Zea mays ZEAMMB73_Zm00001d052493 (Aluminum induced protein with YGL and LRDR motifs)

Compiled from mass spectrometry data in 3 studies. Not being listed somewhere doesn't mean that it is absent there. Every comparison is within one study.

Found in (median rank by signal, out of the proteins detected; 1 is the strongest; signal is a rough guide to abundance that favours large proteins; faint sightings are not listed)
  root (Zea mays with Herbaspirillum seropedicae)	#620 of 1000 (1 study)
  root	#1200 of 2200 (1 study)

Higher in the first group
  leaves of drought-sensitive popcorn inbred line L61 (Zea mays var. everta) | water stress vs well-watered | 2.3-fold (n=3)